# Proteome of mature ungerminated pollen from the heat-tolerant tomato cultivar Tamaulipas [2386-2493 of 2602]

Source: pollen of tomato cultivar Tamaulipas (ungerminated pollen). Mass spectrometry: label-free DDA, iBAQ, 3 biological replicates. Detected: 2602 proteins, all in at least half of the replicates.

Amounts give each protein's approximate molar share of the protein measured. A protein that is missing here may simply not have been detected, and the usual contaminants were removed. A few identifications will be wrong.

gene or accession,accession,protein name,matched species,share (ppm),detected in
Solyc01g067370.3.1TSB,Solyc01g067370.3.1TSB,Solyc01g067370.3.1 TSB,,4.3,3/3
Solyc03g120300.3.1CASC3/BarentszeIF4AIII,Solyc03g120300.3.1CASC3/BarentszeIF4AIII,Solyc03g120300.3.1 CASC3/Barentsz eIF4AIII binding protein (AHRD V3.3 *-* AT1G80000.3),,4.3,3/3
DL4130C,F4JLQ2,Solyc01g058730.4.1 Transmembrane protein (AHRD V3.3 *** F4JLQ2_ARATH),Arabidopsis thaliana,4.3,3/3
Solyc03g098180.3.1DHH.1,Solyc03g098180.3.1DHH.1,Solyc03g098180.3.1 DHH.1,,4.2,3/3
Solyc07g054420.2.1folicacidbinding/trans,Solyc07g054420.2.1folicacidbinding/trans,Solyc07g054420.2.1 folic acid binding / transferase (AHRD V3.3 *** AT2G20830.4),,4.2,2/3
CQW23_01526,A0A2G2XNT6,Solyc01g091460.3.1 Brefeldin A-inhibited guanine nucleotide-exchange protein 2 (AHRD V3.3 *** A0A2G2XNT6_CAPBA),Capsicum baccatum,4.2,3/3
A0A2G3BSY6,A0A2G3BSY6,Solyc01g094830.4.1 G-type lectin S-receptor-like serine/threonine-protein kinase SD2-2 (AHRD V3.3 *** A0A2G3BSY6_CAPCH),,4.2,3/3
Solyc12g006200.1.1calciumion-bindingprot,Solyc12g006200.1.1calciumion-bindingprot,Solyc12g006200.1.1 calcium ion-binding protein (AHRD V3.3 *** AT4G12700.1),,4.2,2/3
LE_TR13362_c0_g1_i1_g.43141,A0A1J3HBB6,Solyc02g085810.3.1 HEAT repeat-containing protein 5B (AHRD V3.3 *** A0A1J3HBB6_NOCCA),Noccaea caerulescens,4.2,3/3
A0A2U1KMA0,A0A2U1KMA0,"Solyc08g043140.4.1 C2 domain, Arf GTPase activating protein (AHRD V3.3 *** A0A2U1KMA0_ARTAN)",Artemisia annua,4.2,2/3
A0A2G3CE29,A0A2G3CE29,Solyc04g010260.3.1 Splicing factor 3B subunit 3 (AHRD V3.3 *** A0A2G3CE29_CAPCH),,4.1,3/3
A0A2G2VP29,A0A2G2VP29,"Solyc10g086580.2.1 Ribulose bisphosphate carboxylase/oxygenase activase, chloroplastic (AHRD V3.3 *** RCA_SOLPN)",Capsicum baccatum,4.1,2/3
LC_TR20013_c0_g1_i1_g.66855,A0A1J3GSX0,Solyc01g080140.3.1 UPF0613 protein PB24D3.06c (AHRD V3.3 *** A0A1J3GSX0_NOCCA),Noccaea caerulescens,4.1,2/3
CQW23_15510,A0A2G2WM97,Solyc06g071790.3.1 Elongation factor Tu (AHRD V3.3 *** A0A2G2WM97_CAPBA),Capsicum baccatum,4.1,2/3
Solyc03g025530.3.1oxidoreductase/transit,Solyc03g025530.3.1oxidoreductase/transit,Solyc03g025530.3.1 oxidoreductase/transition metal ion-binding protein (AHRD V3.3 *** AT5G52410.3),,4.1,2/3
Solyc12g099400.2.1hypotheticalprotein(AH,Solyc12g099400.2.1hypotheticalprotein(AH,Solyc12g099400.2.1 hypothetical protein (AHRD V3.3 *** AT4G16060.1),,4.1,2/3
CQW23_01897,A0A2G2XPW5,Solyc08g068210.3.1 Beta-adaptin-like protein (AHRD V3.3 *** A0A2G2XPW5_CAPBA),Capsicum baccatum,4.1,2/3
CTI12_AA549200,A0A2U1KYW8,Solyc11g013840.3.1 Exostosin family protein (AHRD V3.3 *** A0A2U1KYW8_ARTAN),Artemisia annua,4.1,2/3
A0A2G3CQE2,A0A2G3CQE2,Solyc04g081300.4.1 Endoglucanase (AHRD V3.3 *** A0A2G3CQE2_CAPCH),,4.1,3/3
TBK10,Q9AVP4,Solyc03g120810.4.1 Kinesin-like protein (AHRD V3.3 *** Q9AVP4_TOBAC),Nicotiana tabacum,4,2/3
LOC108985831,A0A2I4E332,Solyc05g025510.3.1 WD repeat-containing protein 26-like (AHRD V3.3 *** A0A2I4E332_9ROSI),Juglans regia,4,2/3
CQW23_01659,A0A2G2XP81,Solyc01g008840.3.1 COP9 signalosome complex subunit 2 (AHRD V3.3 *** A0A2G2XP81_CAPBA),Capsicum baccatum,4,2/3
BnaA10g16890D,A0A078HM74,Solyc10g076650.3.1 BnaA10g16890D protein (AHRD V3.3 *** A0A078HM74_BRANA),Brassica napus,4,3/3
M569_11869,S8DSZ5,Solyc12g036810.3.1 Kinesin-like protein (AHRD V3.3 *** S8DSZ5_9LAMI),Genlisea aurea,4,3/3
Solyc03g046200.1.1Beta-glucan-bindingpro,Solyc03g046200.1.1Beta-glucan-bindingpro,Solyc03g046200.1.1 Beta-glucan-binding protein.1,,3.9,3/3
At5g19950,F4K2P4,Solyc12g006710.3.1 Tudor domain protein (DUF1767) (AHRD V3.3 *** F4K2P4_ARATH),Arabidopsis thaliana,3.9,3/3
TIV1,P29000,Acid beta-fructofuranosidase,Solanum lycopersicum,3.9,2/3
A0A2G3C800,A0A2G3C800,Solyc06g065840.3.1 Trafficking protein particle complex II-specific subunit-like protein (AHRD V3.3 *** A0A2G3C800_CAPCH),,3.9,3/3
T459_29005,A0A1U8ETR8,Solyc07g008820.3.1 Protein trichome birefringence-like 15 (AHRD V3.3 *** A0A1U8ETR8_CAPAN),Capsicum annuum,3.7,3/3
T459_28540,A0A1U8EJ68,Solyc11g068640.2.1 Protein TPLATE (AHRD V3.3 *** A0A1U8EJ68_CAPAN),Capsicum annuum,3.7,3/3
Solyc01g090780.3.1CCR4-NOTtranscriptionc,Solyc01g090780.3.1CCR4-NOTtranscriptionc,Solyc01g090780.3.1 CCR4-NOT transcription complex subunit.1,,3.7,3/3
LOC109013487,A0A2I4H4Q0,Solyc11g071700.2.1 ubiquitin carboxyl-terminal hydrolase 12 (AHRD V3.3 *** A0A2I4H4Q0_9ROSI),Juglans regia,3.7,3/3
ATG20,A0A0K0XR75,Solyc09g010130.4.1 Sorting nexin 1-like protein (AHRD V3.3 *** A0A0K0XR75_TOBAC),Nicotiana tabacum,3.7,2/3
LOC108995520,A0A2I4F4R2,Solyc04g080000.1.1 peroxisomal membrane protein 11A (AHRD V3.3 *** A0A2I4F4R2_9ROSI),Juglans regia,3.7,2/3
LOC108992581,A0A2I4ETK3,Solyc12g098740.2.1 clathrin interactor EPSIN 2-like (AHRD V3.3 *** A0A2I4ETK3_9ROSI),Juglans regia,3.6,3/3
CFOL_v3_04981,A0A1Q3B0Q4,Solyc09g089940.1.1 DUF2828 domain-containing protein (AHRD V3.3 *** A0A1Q3B0Q4_CEPFO),Cephalotus follicularis,3.6,2/3
T459_04592,A0A1U8FT20,Solyc03g095410.3.1 Exocyst complex component SEC10 (AHRD V3.3 *** A0A1U8FT20_CAPAN),Capsicum annuum,3.6,2/3
LOC109016637,A0A2I4HEM8,Solyc10g045550.2.1 ras-related protein RABA2a (AHRD V3.3 *** A0A2I4HEM8_9ROSI),Juglans regia,3.6,2/3
At1g15060,Q8RX69,Solyc04g007450.4.1 Alpha/beta hydrolase family protein (AHRD V3.11 *** tr,Arabidopsis thaliana,3.6,3/3
A0A2U1M9T8,A0A2U1M9T8,"Solyc10g007040.3.1 Core-2/I-branching beta-1,6-N-acetylglucosaminyltransferase family protein (AHRD V3.3 *** A0A2U1M9T8_ARTAN)",Artemisia annua,3.6,2/3
A0A2G3BX83,A0A2G3BX83,Solyc07g006100.4.1 Oxysterol-binding protein-related protein 1D (AHRD V3.3 *** A0A2G3BX83_CAPCH),,3.5,3/3
Solyc07g007140.3.1MAPkinasekinasekinase4,Solyc07g007140.3.1MAPkinasekinasekinase4,Solyc07g007140.3.1 MAP kinase kinase kinase 44,,3.5,3/3
CTI12_AA003850,A0A2U1QP00,Solyc06g059980.3.1 O-fucosyltransferase family protein (AHRD V3.3 *** A0A2U1QP00_ARTAN),Artemisia annua,3.5,3/3
RS41_1,A0A0N0RI43,Solyc11g072340.2.1 Serine/arginine-rich-splicing factor RS40 (AHRD V3.3 *** A0A0N0RI43_NICAT),Nicotiana attenuata,3.5,2/3
At1g19880,F4HQZ1,Solyc04g081200.3.1 Regulator of chromosome condensation (RCC1) family protein (AHRD V3.3 *** F4HQZ1_ARATH),Arabidopsis thaliana,3.5,3/3
C7419_10876,A0A316ELX8,Solyc02g068380.3.1 Allantoate deiminase/N-carbamoyl-L-amino-acid hydrolase (AHRD V3.3 *** A0A316ELX8_9BURK),Cupriavidus plantarum,3.5,2/3
GA_TR2370_c0_g1_i1_g.7801,A0A1J3CBK9,Solyc08g079520.3.1 SNARE-interacting protein KEULE (AHRD V3.3 *** A0A1J3CBK9_NOCCA),Noccaea caerulescens,3.4,3/3
MA16_Dca001083,A0A2I0WLE3,Solyc07g007210.3.1 Elongation factor 2 (AHRD V3.3 *** A0A2I0WLE3_9ASPA),Dendrobium catenatum,3.4,3/3
A0A2G3B3H7,A0A2G3B3H7,Solyc12g049590.2.1 1-phosphatidylinositol-3-phosphate 5-kinase FAB1B (AHRD V3.3 *** A0A2G3B3H7_CAPCH),,3.4,3/3
Solyc01g009030.5.1dgd1suppressor1Chr5:39,Solyc01g009030.5.1dgd1suppressor1Chr5:39,,,3.4,3/3
A0A2G3B1E4,A0A2G3B1E4,Solyc11g006320.2.1 Ubiquitin carboxyl-terminal hydrolase 12 (AHRD V3.3 *** A0A2G3B1E4_CAPCH),,3.4,2/3
K4B675,K4B675,Solyc02g061850.4.1 Phospholipase D (AHRD V3.3 *** K4B675_SOLLC),,3.3,3/3
Solyc06g054590.3.1transmembraneprotein(A,Solyc06g054590.3.1transmembraneprotein(A,Solyc06g054590.3.1 transmembrane protein (AHRD V3.3 *-* AT5G09270.2),,3.3,2/3
KFL_000390200,A0A1Y1HMI5,Solyc03g083330.3.1 Dipeptidyl peptidase (AHRD V3.3 *** A0A1Y1HMI5_KLENI),Klebsormidium nitens,3.3,2/3
PMVK,A0A2L0V4K1,Solyc08g076140.3.1 Phosphomevalonate kinase (AHRD V3.3 *** A0A2L0V4K1_9APIA),Trachyspermum ammi,3.3,2/3
CQW23_11549,A0A2G2WQ64,Solyc03g120280.1.1 Nuclear pore complex protein NUP50A (AHRD V3.3 *** A0A2G2WQ64_CAPBA),Capsicum baccatum,3.3,3/3
T459_34136,A0A1U8HC37,Solyc06g073930.4.1 Ubiquitin carboxyl-terminal hydrolase 8 (AHRD V3.3 *** A0A1U8HC37_CAPAN),Capsicum annuum,3.3,3/3
T459_05266,A0A2G3A7K1,Solyc02g071350.3.1 ABC transporter B family member 9 (AHRD V3.3 *** A0A2G3A7K1_CAPAN),Capsicum annuum,3.3,3/3
L195_g012426,A0A2K3PKD0,Solyc06g065710.3.1 Sister chromatid cohesion PDS5-like protein (AHRD V3.3 *-* A0A2K3PKD0_TRIPR),Trifolium pratense,3.3,3/3
POP2,H2D7F1,Solyc08g022070.3.1 Prolyl oligopeptidase (AHRD V3.3 *** H2D7F1_COFAR),Coffea arabica,3.3,3/3
A0A2G2XVT4,A0A2G2XVT4,"Solyc09g031780.3.1 Protein, chloroplastic (AHRD V3.3 *** A0A2G2XVT4_CAPAN)",Capsicum annuum,3.3,3/3
A0A1U8FLJ7,A0A1U8FLJ7,Solyc02g080270.4.1 Vacuolar protein sorting-associated protein 28 homolog (AHRD V3.11 *** tr,Capsicum annuum,3.3,2/3
Solyc03g062940.3.1peroxisomaltargetingsi,Solyc03g062940.3.1peroxisomaltargetingsi,Solyc03g062940.3.1 peroxisomal targeting signal type 2 receptor,,3.3,3/3
Solyc09g074940.3.1(DB240)meloidogyne-ind,Solyc09g074940.3.1(DB240)meloidogyne-ind,Solyc09g074940.3.1 (DB240) meloidogyne-induced giant cell protein,,3.3,3/3
Solyc10g012410.3.1ribosomalRNAsmallsubun,Solyc10g012410.3.1ribosomalRNAsmallsubun,Solyc10g012410.3.1 ribosomal RNA small subunit methyltransferase G (AHRD V3.3 *** AT2G45990.2),,3.3,2/3
T459_01379,A0A1U8GTY1,Solyc01g091950.5.1 Lysophospholipid acyltransferase LPEAT2 (AHRD V3.11 *** tr,Capsicum annuum,3.3,2/3
Solyc06g042950.3.1hypotheticalprotein(AH,Solyc06g042950.3.1hypotheticalprotein(AH,Solyc06g042950.3.1 hypothetical protein (AHRD V3.3 *** AT3G12590.1),,3.2,3/3
T459_02094,A0A2G3AJ12,Solyc01g056690.4.1 Protein kinase and PP2C-like domain-containing protein (AHRD V3.3 *** A0A2G3AJ12_CAPAN),Capsicum annuum,3.2,2/3
LOC100217063,B4FL68,Solyc07g006180.4.1 Tetratricopeptide repeat (TPR)-like superfamily protein (AHRD V3.11 *** tr,Zea mays,3.2,2/3
T459_33450,A0A1U8F5Z6,Solyc12g010540.1.1 UDP-glucuronate 4-epimerase 4 (AHRD V3.3 *** A0A1U8F5Z6_CAPAN),Capsicum annuum,3.2,2/3
A0A1U8FPI3,A0A1U8FPI3,Solyc02g090360.3.1 L-ascorbate oxidase-like protein (AHRD V3.3 *** A0A1U8FPI3_CAPAN),Capsicum annuum,3.2,2/3
T459_32055,A0A2G2Y364,Solyc01g104950.5.1 Beta-D-xylosidase 4 (AHRD V3.11 *** tr,Capsicum annuum,3.2,3/3
CQW23_26722,A0A2G2VPN6,Solyc04g049770.4.1 Regulator of nonsense transcripts UPF2 (AHRD V3.3 *** A0A2G2VPN6_CAPBA),Capsicum baccatum,3.2,3/3
Solyc02g021620.3.1Cation-chloridecotrans,Solyc02g021620.3.1Cation-chloridecotrans,Solyc02g021620.3.1 Cation-chloride cotransporter.1,,3.1,2/3
L195_g001992,A0A2K3NR85,Solyc04g082560.4.1 Calcium-binding ef-hand-containing protein (AHRD V3.3 *** A0A2K3NR85_TRIPR),Trifolium pratense,3.1,3/3
CTI12_AA469950,A0A2U1LP30,Solyc07g045240.3.1 RNA-binding (RRM/RBD/RNP motifs) family protein (AHRD V3.3 *-* A0A2U1LP30_ARTAN),Artemisia annua,3.1,3/3
CQW23_11505,A0A2G2WPZ4,Solyc03g121950.3.1 Polyadenylate-binding protein-interacting protein 3 (AHRD V3.3 *** A0A2G2WPZ4_CAPBA),Capsicum baccatum,3.1,3/3
A0A2G3A937,A0A2G3A937,"Solyc02g079170.3.1 External alternative NAD(P)H-ubiquinone oxidoreductase B1, mitochondrial (AHRD V3.3 *** A0A2G3A937_CAPAN)",Capsicum annuum,3.1,3/3
HGL1,Q93Y12,Solyc08g075530.3.1 Alpha glucosidase-like protein (AHRD V3.3 *** Q93Y12_ARATH),Arabidopsis thaliana,3.1,3/3
BVC80_123g7,A0A200QEC5,Solyc12g021170.2.1 Electron transfer flavoprotein-ubiquinone oxidoreductase (AHRD V3.3 *** A0A200QEC5_9MAGN),Macleaya cordata,3.1,3/3
A0A2G3CEZ9,A0A2G3CEZ9,Solyc04g008660.4.1 ADP-ribosylation factor GTPase-activating protein AGD4 (AHRD V3.3 *** A0A2G3CEZ9_CAPCH),,3.1,2/3
Solyc03g112660.3.1proteinMODIFIEROFSN.1,Solyc03g112660.3.1proteinMODIFIEROFSN.1,Solyc03g112660.3.1 protein MODIFIER OF SN.1,,3.1,3/3
ERD7,A0A1P8AYB1,Solyc02g083690.2.1 Senescence/dehydration-associated protein-like protein (AHRD V3.3 *** A0A1P8AYB1_ARATH),Arabidopsis thaliana,3,3/3
L195_g009428,A0A2K3PBX9,Solyc03g120430.3.1 D-glycerate 3-kinase (AHRD V3.3 *** A0A2K3PBX9_TRIPR),Trifolium pratense,3,2/3
T459_18731,A0A2G2YZQ1,Solyc07g006580.3.1 Diacylglycerol kinase (AHRD V3.3 *** A0A2G2YZQ1_CAPAN),Capsicum annuum,3,2/3
Solyc09g098550.4.1plantUBXdomain-contain,Solyc09g098550.4.1plantUBXdomain-contain,Solyc09g098550.4.1 plant UBX domain-containing protein .1,,3,2/3
A0A2G3CVX7,A0A2G3CVX7,Solyc03g007120.3.1 Protein trichome birefringence-like 18 (AHRD V3.3 *** A0A2G3CVX7_CAPCH),,2.9,3/3
Solyc07g042550.3.1sucrosesynthase,Solyc07g042550.3.1sucrosesynthase,Solyc07g042550.3.1 sucrose synthase,,2.9,3/3
A0A147KHG0,A0A147KHG0,"Solyc11g010300.2.1 3,4-dihydroxy-2-butanone 4-phosphate synthase (AHRD V3.3 *** A0A147KHG0_9ACTN)",Thermobifida cellulosilytica,2.9,3/3
MNF13.28,Q9FM26,Solyc12g094670.1.1 C3H4 type zinc finger protein (DUF23) (AHRD V3.3 *** Q9FM26_ARATH),Arabidopsis thaliana,2.8,2/3
I6WZC5,I6WZC5,Solyc06g073960.4.1 Serine/threonine-protein phosphatase (AHRD V3.3 *** I6WZC5_SOLTU),Solanum lycopersicum,2.8,3/3
A0A2G3CJ78,A0A2G3CJ78,Solyc05g054260.3.1 Kinesin-like protein (AHRD V3.3 *** A0A2G3CJ78_CAPCH),,2.8,3/3
CQW23_08561,A0A2G2X9H8,Solyc04g008740.3.1 Pyruvate kinase (AHRD V3.3 *** A0A2G2X9H8_CAPBA),Capsicum baccatum,2.8,2/3
T459_07271,A0A1U8GC41,Solyc09g098240.4.1 Importin beta-like SAD2 (AHRD V3.3 *** A0A1U8GC41_CAPAN),Capsicum annuum,2.7,3/3
L195_g017572,A0A2K3MUE2,Solyc02g062290.2.1 RNA binding protein (AHRD V3.3 *-* A0A2K3MUE2_TRIPR),Trifolium pratense,2.7,3/3
A0A2G3CDQ9,A0A2G3CDQ9,Solyc04g015270.3.1 Hexosyltransferase (AHRD V3.3 *** A0A2G3CDQ9_CAPCH),,2.7,2/3
TNO1,F4I9A2,Trans-Golgi network-localized SYP41-interacting protein 1,Arabidopsis thaliana,2.7,3/3
PUX8,A0A1J6KG92,Solyc08g080410.3.1 Plant ubx domain-containing protein 8 (AHRD V3.3 *** A0A1J6KG92_NICAT),Nicotiana attenuata,2.7,3/3
Solyc06g082470.3.1MAPkinasekinasekinase4,Solyc06g082470.3.1MAPkinasekinasekinase4,Solyc06g082470.3.1 MAP kinase kinase kinase 42,,2.7,2/3
SUS4,E0Z1D1,Solyc09g098590.4.1 Sucrose synthase (AHRD V3.3 *** E0Z1D1_SOLLC),Solanum lycopersicum,2.7,2/3
T459_06185,A0A1U8FMA7,Solyc02g082840.3.1 Protein GRIP (AHRD V3.3 *** A0A1U8FMA7_CAPAN),Capsicum annuum,2.6,3/3
CTI12_AA254460,A0A2U1NKT5,Solyc08g081640.3.1 Transducin/WD40 repeat-like superfamily protein (AHRD V3.3 *** A0A2U1NKT5_ARTAN),Artemisia annua,2.6,3/3
LOC108994898,A0A2I4F2H1,Solyc10g005920.4.1 enhancer of mRNA-decapping protein 4-like (AHRD V3.3 *** A0A2I4F2H1_9ROSI),Juglans regia,2.6,2/3
At1g18270,Q8VYC5,Solyc03g118640.3.1 Ketose-bisphosphate aldolase class-II family protein (AHRD V3.3 *** Q8VYC5_ARATH),Arabidopsis thaliana,2.6,3/3
Solyc04g082400.3.11,Solyc04g082400.3.11,"Solyc04g082400.3.1 1,4-alpha-glucan-branching enzyme (AHRD V3.3 *** GLGB_SOLTU)",,2.6,3/3
At1g74150,A0A1P8ATP8,Solyc03g114960.4.1 Galactose oxidase/kelch repeat superfamily protein (AHRD V3.3 *** A0A1P8ATP8_ARATH),Arabidopsis thaliana,2.5,3/3
A0A2I4DW83,A0A2I4DW83,Solyc02g091725.2.1 protein RMD5 homolog A (AHRD V3.11 *** tr,Juglans regia,2.5,2/3
LOC109000362,A0A2I4FM60,Solyc09g066140.3.1 myosin-binding protein 1-like (AHRD V3.3 *-* A0A2I4FM60_9ROSI),Juglans regia,2.5,3/3